# Endogenous peptides below 10 kDa in conditioned medium from human intestinal organoids

Human gut organoids without induced enteroendocrine differentiation served as controls in a study of hormone secretion by enteroendocrine cells. Their medium was collected over 24 hours, and its low-molecular-weight fraction was separated with a 10 kDa cut-off filter. Naturally occurring peptides in this fraction were identified without enzymatic digestion, so each entry is a parent protein whose fragments were found in the medium, not an intact protein.

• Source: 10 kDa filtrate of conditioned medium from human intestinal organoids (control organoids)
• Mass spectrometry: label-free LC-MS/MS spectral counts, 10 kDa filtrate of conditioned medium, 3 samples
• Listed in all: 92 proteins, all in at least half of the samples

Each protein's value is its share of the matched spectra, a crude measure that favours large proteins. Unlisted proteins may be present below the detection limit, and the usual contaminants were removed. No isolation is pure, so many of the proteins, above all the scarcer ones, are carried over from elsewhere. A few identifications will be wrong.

• ACTG1	110000 ppm, known location: cytoplasm and cytoskeleton
• KRT8	86000 ppm, known location: cytoplasm and nucleus
• PIGR	68000 ppm, known location: cell membrane and secreted
• GAPDH	30000 ppm, known location: cytoplasm and cytosol
• PKM	28000 ppm, known location: cytoplasm and nucleus
• LDHB	21000 ppm, known location: cytoplasm and mitochondrion
• LDHA	21000 ppm, known location: cytoplasm
• HSP90AB1	20000 ppm, known location: cytoplasm and melanosome
• TUBA1A	16000 ppm, known location: cytoplasm and cytoskeleton
• IGFBP3	15000 ppm, known location: secreted and nucleus
• EZR	15000 ppm, known location: apical cell membrane and cell projection
• NQO1	15000 ppm, known location: cytoplasm and cytosol
• KRT19	14000 ppm
• AHCY	14000 ppm, known location: cytoplasm and melanosome
• MYH9	12000 ppm, known location: cytoplasm and cytoskeleton
• KRT7	12000 ppm, known location: cytoplasm
• ENO1	12000 ppm, known location: cytoplasm and cell membrane
• CEMIP	12000 ppm, known location: nucleus and cytoplasm
• H2BC9	11000 ppm, known location: nucleus and chromosome
• GDF15	11000 ppm, known location: secreted
• PGK1	10000 ppm, known location: cytoplasm and cytosol
• HSPA8	10000 ppm, known location: cytoplasm and melanosome
• FGFBP1	10000 ppm, known location: secreted and extracellular space
• HSPD1	9900 ppm, known location: mitochondrion
• H4C1	9800 ppm, known location: nucleus and chromosome
• RPS19	9600 ppm, known location: cytoplasm and nucleus
• PPIA	9000 ppm, known location: cytoplasm and secreted
• PRDX1	9000 ppm, known location: cytoplasm and melanosome
• GANAB	9000 ppm, known location: endoplasmic reticulum and Golgi
• HLA-A	8900 ppm, known location: cell membrane and endoplasmic reticulum
• LMAN2	8200 ppm, known location: endoplasmic reticulum and Golgi
• TAGLN2	8200 ppm
• SEMA3B	8200 ppm, known location: secreted and endoplasmic reticulum
• HNRNPF	8200 ppm, known location: nucleus and nucleoplasm
• HSP90AA1	7900 ppm, known location: nucleus and cytoplasm
• H1-5	7900 ppm, known location: nucleus and chromosome
• SDC4	7300 ppm, known location: membrane and secreted
• EEF1A1	7100 ppm, known location: cytoplasm and nucleus
• HNRNPK	6500 ppm, known location: cytoplasm and nucleus
• ALDH1A1	6500 ppm, known location: cytoplasm and cytosol
• RPS3	6500 ppm, known location: cytoplasm and nucleus
• H3-3A	6200 ppm, known location: nucleus and chromosome
• ASL	6200 ppm
• RPSA2	6200 ppm, known location: cell membrane and cytoplasm
• COX6B1	5700 ppm, known location: mitochondrion
• CTSD	5600 ppm, known location: lysosome and melanosome
• ALDH2	5400 ppm, known location: mitochondrion
• ALDH9A1	5400 ppm, known location: cytoplasm and cytosol
• HSPA1A	5400 ppm, known location: cytoplasm and nucleus
• KRT20	5400 ppm, known location: cytoplasm
• RPS20	5400 ppm, known location: cytoplasm
• RPL13	5400 ppm, known location: cytoplasm
• PA2G4	5200 ppm, known location: cytoplasm and nucleus
• KRT18	5200 ppm, known location: nucleus and cytoplasm
• H1-4	5200 ppm, known location: nucleus and chromosome
• TUBB	5200 ppm, known location: cytoplasm and cytoskeleton
• YWHAQ	5200 ppm, known location: cytoplasm
• ACTA1	4600 ppm, known location: cytoplasm and cytoskeleton
• RPL7A	4600 ppm, known location: cytoplasm
• YWHAH	4400 ppm
• LSR	4400 ppm, known location: cell membrane and cell junction
• RPL22	4300 ppm, known location: cytoplasm
• TPI1	4100 ppm, seen in 2 of 3, known location: cytoplasm
• EEF2	3800 ppm, known location: cytoplasm and nucleus
• RPL23A	3800 ppm, known location: cytoplasm and nucleus
• H1-2	3800 ppm, known location: nucleus and chromosome
• RPS6	3800 ppm, known location: cytoplasm and nucleus
• HSPA9	3600 ppm, known location: mitochondrion and nucleus
• UBA1	3600 ppm, known location: cytoplasm and mitochondrion
• TFPI	3500 ppm, known location: secreted and microsome membrane
• HSP90B1	3500 ppm, known location: endoplasmic reticulum and sarcoplasmic reticulum lumen
• RACK1	3500 ppm, known location: cell membrane and cytoplasm
• RPS11	3500 ppm, known location: cytoplasm and nucleus
• HMGA1	3400 ppm, seen in 2 of 3, known location: nucleus and chromosome
• CLIC1	3000 ppm, seen in 2 of 3, known location: nucleus and cytoplasm
• HNRNPC	2800 ppm, seen in 2 of 3, known location: nucleus
• QSOX1	2800 ppm, seen in 2 of 3, known location: Golgi and secreted
• PFKL	2700 ppm, known location: cytoplasm
• RAN	2700 ppm, known location: nucleus and cytoplasm
• HNRNPA1	2700 ppm, known location: nucleus and cytoplasm
• HNRNPL	2700 ppm, known location: nucleus and nucleoplasm
• H1-0	2700 ppm, known location: nucleus and chromosome
• HSPA5	2700 ppm, known location: endoplasmic reticulum and melanosome
• TALDO1	2700 ppm, known location: nucleus and cytoplasm
• RPL26	2700 ppm, known location: cytoplasm
• EEF1G	2700 ppm, seen in 2 of 3
• TGFBI	2700 ppm, seen in 2 of 3, known location: secreted and extracellular space
• RPL5	2500 ppm, seen in 2 of 3, known location: cytoplasm and nucleus
• DECR1	2500 ppm, seen in 2 of 3, known location: mitochondrion
• CHGA	2500 ppm, seen in 2 of 3, known location: secreted and cytoplasmic vesicle
• GSTP1	2500 ppm, seen in 2 of 3, known location: cytoplasm and mitochondrion
• CCT8	2500 ppm, seen in 2 of 3, known location: cytoplasm and cytoskeleton

Most of the parent proteins are abundant cytoplasmic and nuclear proteins such as cytoplasmic actin, keratins 8, 19 and 20, glycolytic enzymes, chaperones and histones. Peptides from these proteins probably come from cell turnover and breakdown in culture, not from regulated secretion. Secreted and epithelial products are also present, including the polymeric immunoglobulin receptor, IGFBP3, GDF15, semaphorin-3B and FGF-binding protein 1. Values are each protein's share of all spectral counts in the sample, not absolute amounts.